# Arabidopsis thaliana At1g44770 – At1g44770 [AT1G44770]

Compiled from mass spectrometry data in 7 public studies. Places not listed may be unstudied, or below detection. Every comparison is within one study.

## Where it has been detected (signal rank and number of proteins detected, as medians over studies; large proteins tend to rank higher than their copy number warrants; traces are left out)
  seed — no. 4200 of 7800 (1 study)
  whole plant — no. 4100 of 7600 (2 studies, 3100 to 5100)
  seedling — no. 3700 of 5800 (3 studies, 3200 to 4000)

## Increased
  Arabidopsis thaliana plants; carbon starvation vs control with carbon, in atg5 knockout: 1.8-fold (n=4)
  Arabidopsis thaliana plants; nitrogen starvation vs control with nitrogen, in atg5 knockout: 3.1-fold (n=4)
  Arabidopsis thaliana plants; nitrogen starvation vs control with nitrogen, in atg7 knockout: 2.8-fold (n=4)
  Arabidopsis thaliana plants; carbon starvation vs control with carbon, in atg8 nine-gene mutant: 1.6-fold (n=4)
  Arabidopsis thaliana plants; nitrogen starvation vs control with nitrogen, in atg8 nine-gene mutant: 2.7-fold (n=4)

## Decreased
  seeds of Arabidopsis thaliana accession Cvi-0; imbibed (48 h) vs after-ripened seeds, monosomal fraction: 4.1-fold (n=3)
  seeds of Arabidopsis thaliana accession Cvi-0 vs seeds of Arabidopsis thaliana accession Col-0; Cvi-0 vs Col-0, imbibed seeds, monosomal fraction: 3.9-fold (n=3)
  whole seedlings of Arabidopsis thaliana Col-0 grown 3 days in the dark; 24 h white light vs 0 h (etiolated): 1.5-fold (n=3)
  whole seedlings of Arabidopsis thaliana Col-0 grown 3 days in the dark; 72 h white light vs 0 h (etiolated): 2.9-fold (n=3)
  whole seedlings of Arabidopsis thaliana Col-0 grown 3 days in the dark; 96 h white light vs 0 h (etiolated): 2.7-fold (n=3)